# Schizosaccharomyces pombe taf12 – SAGA complex/transcription factor TFIID complex subunit Taf12

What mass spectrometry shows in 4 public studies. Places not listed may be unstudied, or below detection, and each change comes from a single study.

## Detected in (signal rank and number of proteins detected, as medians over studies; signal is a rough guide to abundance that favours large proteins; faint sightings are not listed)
* cultured cells  rank 1200 of 2400 (2 studies, 750 to 1600)

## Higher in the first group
* thiamine (4 h, slp1 repression) vs 0 h, in fission yeast p41-nmt1:slp1 cells grown in EMM: 1.5-fold (n=4)
* thiamine (5 h, slp1 repression) vs 0 h, in fission yeast p41-nmt1:slp1 cells grown in EMM: 1.7-fold (n=4)
* thiamine (6 h, slp1 repression) vs 0 h, in fission yeast p41-nmt1:slp1 cells grown in EMM: 1.8-fold (n=4)

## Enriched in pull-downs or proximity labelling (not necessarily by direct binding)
* Ino80-3HA pull-down vs untagged control, in anti-HA pull-downs from fission yeast cells: quantified only in Ino80-HA bait (n=3)